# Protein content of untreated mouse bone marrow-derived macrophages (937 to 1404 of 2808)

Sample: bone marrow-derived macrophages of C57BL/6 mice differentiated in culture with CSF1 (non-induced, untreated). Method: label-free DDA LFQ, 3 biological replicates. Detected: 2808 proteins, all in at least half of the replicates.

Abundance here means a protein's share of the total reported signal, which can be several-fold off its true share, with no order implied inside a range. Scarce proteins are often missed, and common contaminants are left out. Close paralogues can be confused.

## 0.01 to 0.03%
Abr – Active breakpoint cluster region-related protein
Acadm – Medium-chain specific acyl-CoA dehydrogenase, mitochondrial
Acadvl – Very long-chain specific acyl-CoA dehydrogenase, mitochondrial
Acox3 – Peroxisomal acyl-coenzyme A oxidase 3
Acsl1 – Long-chain-fatty-acid--CoA ligase 1
Acsl5 – Long-chain-fatty-acid--CoA ligase 5
Adk – Adenosine kinase
Adsl – Adenylosuccinate lyase
Adss1 – Adenylosuccinate synthetase isozyme 1
Ahcyl2 – Putative adenosylhomocysteinase 3
Aldh18a1 – Delta-1-pyrroline-5-carboxylate synthase
Anxa7 – Annexin A7
Ap1g1 – AP-1 complex subunit gamma-1
Ap1m1 – AP-1 complex subunit mu-1
Apex1 – DNA repair nuclease/redox regulator APEX1
Api5 – Apoptosis inhibitor 5
Apmap – Adipocyte plasma membrane-associated protein
Arap1 – Arf-GAP with Rho-GAP domain, ANK repeat and PH domain-containing protein 1
Arf5 – ADP-ribosylation factor 5
Arhgef7 – Rho guanine nucleotide exchange factor 7
Arl6ip5 – PRA1 family protein 3
Atg7 – Ubiquitin-like modifier-activating enzyme ATG7
Atp5mf – ATP synthase F(0) complex subunit f, mitochondrial
Atp5mg – ATP synthase F(0) complex subunit g, mitochondrial
Atp5pf – ATP synthase peripheral stalk subunit F6, mitochondrial
Atp6v1d – V-type proton ATPase subunit D
Bak1 – Bcl-2 homologous antagonist/killer
Bax – Apoptosis regulator BAX
Baz1b – Tyrosine-protein kinase BAZ1B
Bcat2 – Branched-chain-amino-acid aminotransferase, mitochondrial
Brox – BRO1 domain-containing protein BROX
Btf3l4 – Transcription factor BTF3 homolog 4
Bub3 – Mitotic checkpoint protein BUB3
C1qb – Complement C1q subcomponent subunit B
C1qc – Complement C1q subcomponent subunit C
Cad – Multifunctional protein CAD
Camk1 – Calcium/calmodulin-dependent protein kinase type 1
Camk2d – Calcium/calmodulin-dependent protein kinase type II subunit delta
Cd48 – CD48 antigen
Cd63 – CD63 antigen
Cd81 – CD81 antigen
Cdc5l – Cell division cycle 5-like protein
Cdk1 – Cyclin-dependent kinase 1
Cdv3 – Protein CDV3
Celf2 – CUGBP Elav-like family member 2
Chchd2 – Coiled-coil-helix-coiled-coil-helix domain-containing protein 2
Chordc1 – Cysteine and histidine-rich domain-containing protein 1
Ckap5 – Cytoskeleton-associated protein 5
Clint1 – Clathrin interactor 1
Colgalt1 – Procollagen galactosyltransferase 1
Copg2 – Coatomer subunit gamma-2
Cops3 – COP9 signalosome complex subunit 3
Cops4 – COP9 signalosome complex subunit 4
Copz1 – Coatomer subunit zeta-1
Cox7a2 – Cytochrome c oxidase subunit 7A2, mitochondrial
Csk – Tyrosine-protein kinase CSK
Csnk2a1 – Casein kinase II subunit alpha
Ctnnd1 – Catenin delta-1
Cul3 – Cullin-3
Dad1 – Dolichyl-diphosphooligosaccharide--protein glycosyltransferase subunit DAD1
Dbnl – Drebrin-like protein
Dcps – m7GpppX diphosphatase
Dctn1 – Dynactin subunit 1
Ddx46 – Probable ATP-dependent RNA helicase DDX46
Dek – Protein DEK
Dennd4c – DENN domain-containing protein 4C
Dhrs1 – Dehydrogenase/reductase SDR family member 1
Dlst – Dihydrolipoyllysine-residue succinyltransferase component of 2-oxoglutarate dehydrogenase complex, mitochondrial
Dnajc3 – DnaJ homolog subfamily C member 3
Dnpep – Aspartyl aminopeptidase
Dynll1 – Dynein light chain 1, cytoplasmic
Dynlrb1 – Dynein light chain roadblock-type 1
Dynlt1 – Dynein light chain Tctex-type 1
Echs1 – Enoyl-CoA hydratase, mitochondrial
Ecpas – Proteasome adapter and scaffold protein ECM29
Eif2a – Eukaryotic translation initiation factor 2A
Eif3j1/Eif3j2 – Eukaryotic translation initiation factor 3 subunit J-A
Eif4g2 – Eukaryotic translation initiation factor 4 gamma 2
Eif6 – Eukaryotic translation initiation factor 6
Eloc – Elongin-C
Elovl1 – Very long chain fatty acid elongase 1
Eps15 – Epidermal growth factor receptor substrate 15
Erlin2 – Erlin-2
Farsb – Phenylalanine--tRNA ligase beta subunit
Fbl – rRNA 2'-O-methyltransferase fibrillarin
Fen1 – Flap endonuclease 1
Fkbp8 – Peptidyl-prolyl cis-trans isomerase FKBP8
Fyb1 – FYN-binding protein 1
G3bp2 – Ras GTPase-activating protein-binding protein 2
Galk2 – N-acetylgalactosamine kinase
Gatm – Glycine amidinotransferase, mitochondrial
Gla – Alpha-galactosidase A
Glb1 – Beta-galactosidase
Glrx – Glutaredoxin-1
Gltp – Glycolipid transfer protein
Gm2a – Ganglioside GM2 activator
Gnai3 – Guanine nucleotide-binding protein G(i) subunit alpha-3
Gnaq – Guanine nucleotide-binding protein G(q) subunit alpha
Gng2 – Guanine nucleotide-binding protein G(I)/G(S)/G(O) subunit gamma-2
Gpx1 – Glutathione peroxidase 1
Gsto1 – Glutathione S-transferase omega-1
Gvin1 – Interferon-induced very large GTPase 1
Gyg1 – Glycogenin-1
Hars1 – Histidine--tRNA ligase, cytoplasmic
Hcfc1 – Host cell factor 1
Hck – Tyrosine-protein kinase HCK
Hdac1 – Histone deacetylase 1
Hnrnpdl – Heterogeneous nuclear ribonucleoprotein D-like
Hnrnph2 – Heterogeneous nuclear ribonucleoprotein H2
Hnrnpll – Heterogeneous nuclear ribonucleoprotein L-like
Hnrnpul1 – Heterogeneous nuclear ribonucleoprotein U-like protein 1
Hpgds – Hematopoietic prostaglandin D synthase
Idh3g – Isocitrate dehydrogenase [NAD] subunit gamma 1, mitochondrial
Idi1 – Isopentenyl-diphosphate Delta-isomerase 1
Ifi30 – Gamma-interferon-inducible lysosomal thiol reductase
Igf2r – Cation-independent mannose-6-phosphate receptor
Ilk – Scaffold protein ILK
Inf2 – Inverted formin-2
Irgm1 – Immunity-related GTPase family M protein 1
Isg15 – Ubiquitin-like protein ISG15
Khdrbs1 – KH domain-containing, RNA-binding, signal transduction-associated protein 1
Klc1 – Kinesin light chain 1
Kpna2 – Importin subunit alpha-1
Kpna6 – Importin subunit alpha-7
Lamtor3 – Ragulator complex protein LAMTOR3
Lap3 – Cytosol aminopeptidase
Lbr – Delta(14)-sterol reductase LBR
Letm1 – Mitochondrial proton/calcium exchanger protein
Lims1 – LIM and senescent cell antigen-like-containing domain protein 1
Lman1 – Protein ERGIC-53
Lpcat2 – Lysophosphatidylcholine acyltransferase 2
Lrch4 – Leucine-rich repeat and calponin homology domain-containing protein 4
Lrrc25 – Leucine-rich repeat-containing protein 25
Ly9 – T-lymphocyte surface antigen Ly-9
Man2a1 – Alpha-mannosidase 2
Man2b2 – Epididymis-specific alpha-mannosidase
Map1s – Microtubule-associated protein 1S
Mapk14 – Mitogen-activated protein kinase 14
Mat2a – S-adenosylmethionine synthase isoform type-2
Mbnl1 – Muscleblind-like protein 1
Mcfd2 – Multiple coagulation factor deficiency protein 2 homolog
Mtch2 – Mitochondrial carrier homolog 2
Mtdh – Protein LYRIC
Mthfd2 – Bifunctional methylenetetrahydrofolate dehydrogenase/cyclohydrolase, mitochondrial
Mtrex – Exosome RNA helicase MTR4
Myo1e – Unconventional myosin-Ie
Myo5a – Unconventional myosin-Va
Myo9b – Unconventional myosin-IXb
Ndufa4 – Cytochrome c oxidase subunit NDUFA4
Ndufa9 – NADH dehydrogenase [ubiquinone] 1 alpha subcomplex subunit 9, mitochondrial
Nes – Nestin
Npepps – Puromycin-sensitive aminopeptidase
Nqo2 – Ribosyldihydronicotinamide dehydrogenase [quinone]
Nsun2 – RNA cytosine C(5)-methyltransferase NSUN2
Nucb2 – Nucleobindin-2
Osbpl1a – Oxysterol-binding protein-related protein 1
Pafah1b1 – Platelet-activating factor acetylhydrolase IB subunit beta
Pafah1b2 – Platelet-activating factor acetylhydrolase IB subunit alpha2
Parp14 – Protein mono-ADP-ribosyltransferase PARP14
Pcyox1 – Prenylcysteine oxidase 1
Pdcd6 – Programmed cell death protein 6
Pdha1 – Pyruvate dehydrogenase E1 component subunit alpha, somatic form, mitochondrial
Pdlim5 – PDZ and LIM domain protein 5
Pfas – Phosphoribosylformylglycinamidine synthase
Pitrm1 – Presequence protease, mitochondrial
Plaa – Phospholipase A-2-activating protein
Plbd2 – Putative phospholipase B-like 2
Plekho2 – Pleckstrin homology domain-containing family O member 2
Plod1 – Procollagen-lysine,2-oxoglutarate 5-dioxygenase 1
Pmm2 – Phosphomannomutase 2
Pon2 – Serum paraoxonase/arylesterase 2
Ppa1 – Inorganic pyrophosphatase
Ppm1g – Protein phosphatase 1G
Ppp1r7 – Protein phosphatase 1 regulatory subunit 7
Prex1 – Phosphatidylinositol 3,4,5-trisphosphate-dependent Rac exchanger 1 protein
Prkacb – cAMP-dependent protein kinase catalytic subunit beta
Prmt1 – Protein arginine N-methyltransferase 1
Prrc1 – Protein PRRC1
Psmd14 – 26S proteasome non-ATPase regulatory subunit 14
Psmd5 – 26S proteasome non-ATPase regulatory subunit 5
Psmd8 – 26S proteasome non-ATPase regulatory subunit 8
Pxn – Paxillin
Qki – KH domain-containing RNA-binding protein QKI
Rab10 – Ras-related protein Rab-10
Rab18 – Ras-related protein Rab-18
Rab21 – Ras-related protein Rab-21
Rab3il1 – Guanine nucleotide exchange factor for Rab-3A
Rab8b – Ras-related protein Rab-8B
Rad23b – UV excision repair protein RAD23 homolog B
Rbm39 – RNA-binding protein 39
Rbmxl1 – RNA binding motif protein, X-linked-like-1
Rcc1 – Regulator of chromosome condensation
Rcc2 – Protein RCC2
Rigi – Antiviral innate immune response receptor RIG-I
Rpa3 – Replication protein A 14 kDa subunit
Rpl13a – Large ribosomal subunit protein uL13
Rpl26 – Large ribosomal subunit protein uL24
Rpl38 – Large ribosomal subunit protein eL38
Rps23 – Small ribosomal subunit protein uS12
Sacm1l – Phosphatidylinositol-3-phosphatase SAC1
Sar1b – Small COPII coat GTPase SAR1B
Scarb2 – Lysosome membrane protein 2
Sdf2l1 – Stromal cell-derived factor 2-like protein 1
Sdhb – Succinate dehydrogenase [ubiquinone] iron-sulfur subunit, mitochondrial
Sec13 – Protein SEC13 homolog
Sec22b – Vesicle-trafficking protein SEC22b
Sec61a1 – Protein transport protein Sec61 subunit alpha isoform 1
Sf1 – Splicing factor 1
Sf3a3 – Splicing factor 3A subunit 3
Sfxn1 – Sideroflexin-1
Sh3gl1 – Endophilin-A2
Siglec1 – Sialoadhesin
Skp1 – S-phase kinase-associated protein 1
Smarca5 – SWI/SNF-related matrix-associated actin-dependent regulator of chromatin subfamily A member 5
Smarcc2 – SWI/SNF complex subunit SMARCC2
Smc1a – Structural maintenance of chromosomes protein 1A
Smc3 – Structural maintenance of chromosomes protein 3
Smc4 – Structural maintenance of chromosomes protein 4
Snap23 – Synaptosomal-associated protein 23
Snrnp70 – U1 small nuclear ribonucleoprotein 70 kDa
Snrpa1 – U2 small nuclear ribonucleoprotein A'
Snrpd2 – Small nuclear ribonucleoprotein Sm D2
Snrpe – Small nuclear ribonucleoprotein E
Snx12 – Sorting nexin-12
Snx8 – Sorting nexin-8
Snx9 – Sorting nexin-9
Soat1 – Sterol O-acyltransferase 1
Sri – Sorcin
Srm – Spermidine synthase
Srrm2 – Serine/arginine repetitive matrix protein 2
Srsf6 – Serine/arginine-rich splicing factor 6
Ssr1 – Translocon-associated protein subunit alpha
Stk24 – Serine/threonine-protein kinase 24
Stk4 – Serine/threonine-protein kinase 4
Stoml2 – Stomatin-like protein 2, mitochondrial
Stx12 – Syntaxin-12
Stx7 – Syntaxin-7
Sugt1 – Protein SGT1 homolog
Sumo2 – Small ubiquitin-related modifier 2
Sun2 – SUN domain-containing protein 2
Tap2 – Antigen peptide transporter 2
Tapbp – Tapasin
Tbca – Tubulin-specific chaperone A
Thrap3 – Thyroid hormone receptor-associated protein 3
Tlr2 – Toll-like receptor 2
Tm9sf4 – Transmembrane 9 superfamily member 4
Tmed2 – Transmembrane emp24 domain-containing protein 2
Tmx3 – Protein disulfide-isomerase TMX3
Tom1 – Target of Myb1 membrane trafficking protein
Tomm34 – Mitochondrial import receptor subunit TOM34
Top1 – DNA topoisomerase 1
Tpd52l2 – Tumor protein D54
Tra2b – Transformer-2 protein homolog beta
Trafd1 – TRAF-type zinc finger domain-containing protein 1
Trap1 – Heat shock protein 75 kDa, mitochondrial
Trim25 – E3 ubiquitin/ISG15 ligase TRIM25
Trmt2a – tRNA (uracil-5-)-methyltransferase homolog A
Trpv2 – Transient receptor potential cation channel subfamily V member 2
Tsnax – Translin-associated protein X
Txndc17 – Thioredoxin domain-containing protein 17
Ube2k – Ubiquitin-conjugating enzyme E2 K
Ube2m – NEDD8-conjugating enzyme Ubc12
Ubqln1 – Ubiquilin-1
Ubxn1 – UBX domain-containing protein 1
Uchl3/Uchl4 – Ubiquitin carboxyl-terminal hydrolase isozyme L3
Ufm1 – Ubiquitin-fold modifier 1
Umps – Uridine 5'-monophosphate synthase
Usp9x – Ubiquitin carboxyl-terminal hydrolase 9X
Vac14 – Protein VAC14 homolog
Vamp3 – Vesicle-associated membrane protein 3
Vapb – Vesicle-associated membrane protein-associated protein B
Vasp – Vasodilator-stimulated phosphoprotein
Vps13c – Intermembrane lipid transfer protein VPS13C
Was – Actin nucleation-promoting factor WAS
Wasf2 – Actin-binding protein WASF2
Washc2 – WASH complex subunit 2
Washc4 – WASH complex subunit 4
Washc5 – WASH complex subunit 5
Xrn2 – 5'-3' exoribonuclease 2
Zmpste24 – CAAX prenyl protease 1 homolog
Zyx – Zyxin

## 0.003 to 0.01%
Abcb1b/Abcb1a – ATP-dependent translocase ABCB1
Abcc1 – Multidrug resistance-associated protein 1
Abcd3 – ATP-binding cassette sub-family D member 3
Abcf1 – ATP-binding cassette sub-family F member 1
Abcf2 – ATP-binding cassette sub-family F member 2
Acat2 – Acetyl-CoA acetyltransferase, cytosolic
Acbd3 – Golgi resident protein GCP60
Acin1 – Apoptotic chromatin condensation inducer in the nucleus
Aco1 – Cytoplasmic aconitate hydratase
Acot9 – Acyl-coenzyme A thioesterase 9, mitochondrial
Adprh – ADP-ribosylhydrolase ARH1
Aifm1 – Apoptosis-inducing factor 1, mitochondrial
Aimp2 – Aminoacyl tRNA synthase complex-interacting multifunctional protein 2
Aip – AH receptor-interacting protein
Aldh3a2 – Aldehyde dehydrogenase family 3 member A2
Aldh3b1 – Aldehyde dehydrogenase family 3 member B1
Aldoc – Fructose-bisphosphate aldolase C
Ap3m1 – AP-3 complex subunit mu-1
Apeh – Acylamino-acid-releasing enzyme
Arf4 – ADP-ribosylation factor 4
Arl1 – ADP-ribosylation factor-like protein 1
Atp5me – ATP synthase F(0) complex subunit e, mitochondrial
Atp6v1f – V-type proton ATPase subunit F
Bid – BH3-interacting domain death agonist
Btk – Tyrosine-protein kinase BTK
Cab39 – Calcium-binding protein 39
Cadm1 – Cell adhesion molecule 1
Cbr1 – Carbonyl reductase [NADPH] 1
Ccdc22 – Coiled-coil domain-containing protein 22
Ccdc47 – PAT complex subunit CCDC47
Cd47 – Leukocyte surface antigen CD47
Cd84 – SLAM family member 5
Clptm1 – Putative lipid scramblase CLPTM1
Cmpk2 – UMP-CMP kinase 2, mitochondrial
Cnpy3 – Protein canopy homolog 3
Cops2 – COP9 signalosome complex subunit 2
Cox5b – Cytochrome c oxidase subunit 5B, mitochondrial
Cpsf6 – Cleavage and polyadenylation specificity factor subunit 6
Cryl1 – Lambda-crystallin homolog
Csnk2b – Casein kinase II subunit beta
Csrp1 – Cysteine and glycine-rich protein 1
Ctbp2 – C-terminal-binding protein 2
Ctps2 – CTP synthase 2
Cyb5r1 – NADH-cytochrome b5 reductase 1
Cyc1 – Cytochrome c1, heme protein, mitochondrial
Dazap1 – DAZ-associated protein 1
Ddi2 – Protein DDI1 homolog 2
Dhfr – Dihydrofolate reductase
Dnajc7 – DnaJ homolog subfamily C member 7
Dnajc8 – DnaJ homolog subfamily C member 8
Dpp7 – Dipeptidyl peptidase 2
Dpy30 – Protein dpy-30 homolog
Dtx3l – E3 ubiquitin-protein ligase DTX3L
Eif1ax – Eukaryotic translation initiation factor 1A, X-chromosomal
Eif2ak2 – Interferon-induced, double-stranded RNA-activated protein kinase
Eif4e – Eukaryotic translation initiation factor 4E
Eif5 – Eukaryotic translation initiation factor 5
Eps15l1 – Epidermal growth factor receptor substrate 15-like 1
Evi2b – Protein EVI2B
Fcer1g – High affinity immunoglobulin epsilon receptor subunit gamma
Fkbp15 – FK506-binding protein 15
Flnb – Filamin-B
Fxr1 – RNA-binding protein FXR1
Gaa – Lysosomal alpha-glucosidase
Galk1 – Galactokinase
Galns – N-acetylgalactosamine-6-sulfatase
Gatd3 – Glutamine amidotransferase-like class 1 domain-containing protein 3, mitochondrial
Gfm1 – Elongation factor G, mitochondrial
Glod4 – Glyoxalase domain-containing protein 4
Gmip – GEM-interacting protein
Gna13 – Guanine nucleotide-binding protein subunit alpha-13
Gnas – Guanine nucleotide-binding protein G(s) subunit alpha isoforms short
Gng12 – Guanine nucleotide-binding protein G(I)/G(S)/G(O) subunit gamma-12
Grpel1 – GrpE protein homolog 1, mitochondrial
Gsdmd – Gasdermin-D
Hibadh – 3-hydroxyisobutyrate dehydrogenase, mitochondrial
Hm13 – Signal peptide peptidase
Hmgcl – Hydroxymethylglutaryl-CoA lyase, mitochondrial
Hsph1 – Heat shock protein 105 kDa
Iars2 – Isoleucine--tRNA ligase, mitochondrial
Icam1 – Intercellular adhesion molecule 1
Ilf3 – Interleukin enhancer-binding factor 3
Itga6 – Integrin alpha-6
Itsn1 – Intersectin-1
Kras – GTPase KRas
Lamtor1 – Ragulator complex protein LAMTOR1
Larp1 – La-related protein 1
Lgals9 – Galectin-9
Lig1 – DNA ligase 1
Lilrb4a – Leukocyte immunoglobulin-like receptor subfamily B member 4A
Lmnb2 – Lamin-B2
Luc7l2 – Putative RNA-binding protein Luc7-like 2
Luc7l3 – Luc7-like protein 3
Lxn – Latexin
Lypla1 – Acyl-protein thioesterase 1
Lypla2 – Acyl-protein thioesterase 2
Mad2l1 – Mitotic spindle assembly checkpoint protein MAD2A
Magoh/Magohb – Protein mago nashi homolog
Mapkapk2 – MAP kinase-activated protein kinase 2
Mcts1/Mcts2 – Malignant T-cell-amplified sequence 1
Metap2 – Methionine aminopeptidase 2
Mpo – Myeloperoxidase
Mri1 – Methylthioribose-1-phosphate isomerase
Mrpl12 – Large ribosomal subunit protein bL12m
Mta2 – Metastasis-associated protein MTA2
Myadm – Myeloid-associated differentiation marker
Myl3/Myl1/Myl4 – Myosin light chain 3
Naa15 – N-alpha-acetyltransferase 15, NatA auxiliary subunit
Naga – Alpha-N-acetylgalactosaminidase
Naxe – NAD(P)H-hydrate epimerase
Ndufa10 – NADH dehydrogenase [ubiquinone] 1 alpha subcomplex subunit 10, mitochondrial
Ndufab1 – Acyl carrier protein, mitochondrial
Ndufs3 – NADH dehydrogenase [ubiquinone] iron-sulfur protein 3, mitochondrial
Ndufv1 – NADH dehydrogenase [ubiquinone] flavoprotein 1, mitochondrial
Nploc4 – Nuclear protein localization protein 4 homolog
Nrp1 – Neuropilin-1
Nt5c2 – Cytosolic purine 5'-nucleotidase
Nudt21 – Cleavage and polyadenylation specificity factor subunit 5
Parvb – Beta-parvin
Pdcd5 – Programmed cell death protein 5
Pfdn5 – Prefoldin subunit 5
Pfdn6 – Prefoldin subunit 6
Pik3ap1 – Phosphoinositide 3-kinase adapter protein 1
Pla2g15 – Lysosomal phospholipase A and acyltransferase
Pla2g4a – Cytosolic phospholipase A2
Pld3 – 5'-3' exonuclease PLD3
Ppp3ca – Protein phosphatase 3 catalytic subunit alpha
Ppp3r1 – Calcineurin subunit B type 1
Ppp6r1 – Serine/threonine-protein phosphatase 6 regulatory subunit 1
Prps2 – Ribose-phosphate pyrophosphokinase 2
Prrc2c – Protein PRRC2C
Psme3 – Proteasome activator complex subunit 3
Ptpn1 – Tyrosine-protein phosphatase non-receptor type 1
Rab31 – Ras-related protein Rab-31
Rad21 – Double-strand-break repair protein rad21 homolog
Rbm14 – RNA-binding protein 14
Rcn2 – Reticulocalbin-2
Rdx – Radixin
Rpa2 – Replication protein A 32 kDa subunit
Rpl22l1 – Ribosomal protein eL22-like 1
Rpl36 – Large ribosomal subunit protein eL36
Rragc/Rragd – Ras-related GTP-binding protein C
Rufy1 – RUN and FYVE domain-containing protein 1
Safb2 – Scaffold attachment factor B2
Scfd1 – Sec1 family domain-containing protein 1
Selenof – Selenoprotein F
Sephs1 – Selenide, water dikinase 1
Sh3glb1 – Endophilin-B1
Sh3pxd2b – SH3 and PX domain-containing protein 2B
Shtn1 – Shootin-1
Slc25a10 – Mitochondrial dicarboxylate carrier
Slc37a2 – Glucose-6-phosphate exchanger SLC37A2
Slc7a8 – Large neutral amino acids transporter small subunit 2
Slk – STE20-like serine/threonine-protein kinase
Smchd1 – Structural maintenance of chromosomes flexible hinge domain-containing protein 1
Snrpc – U1 small nuclear ribonucleoprotein C
Snrpg – Small nuclear ribonucleoprotein G
Snx6 – Sorting nexin-6
Spcs2 – Signal peptidase complex subunit 2
Srgap2 – SLIT-ROBO Rho GTPase-activating protein 2
Srp54 – Signal recognition particle subunit SRP54
Srp68 – Signal recognition particle subunit SRP68
Stap1 – Signal-transducing adaptor protein 1
Stat3 – Signal transducer and activator of transcription 3
Taok3 – Serine/threonine-protein kinase TAO3
Tbcb – Tubulin-folding cofactor B
Tbxas1 – Thromboxane-A synthase
Tcea1 – Transcription elongation factor A protein 1
Tecr – Very-long-chain enoyl-CoA reductase
Tes – Testin
Tm9sf2 – Transmembrane 9 superfamily member 2
Tmem106a – Transmembrane protein 106A
Tnfaip8 – Tumor necrosis factor alpha-induced protein 8
Tnfaip8l2 – Tumor necrosis factor alpha-induced protein 8-like protein 2
Tnpo3 – Transportin-3
Tomm22 – Mitochondrial import receptor subunit TOM22 homolog
Tomm40 – Mitochondrial import receptor subunit TOM40 homolog
Trex1 – Three-prime repair exonuclease 1
Tsfm – Elongation factor Ts, mitochondrial
Ube2v1 – Ubiquitin-conjugating enzyme E2 variant 1
Uqcrh – Cytochrome b-c1 complex subunit 6, mitochondrial
Usp15 – Ubiquitin carboxyl-terminal hydrolase 15
Usp4 – Ubiquitin carboxyl-terminal hydrolase 4
Usp7 – Ubiquitin carboxyl-terminal hydrolase 7
Vamp8 – Vesicle-associated membrane protein 8
Vbp1 – Prefoldin subunit 3
Yars1 – Tyrosine--tRNA ligase, cytoplasmic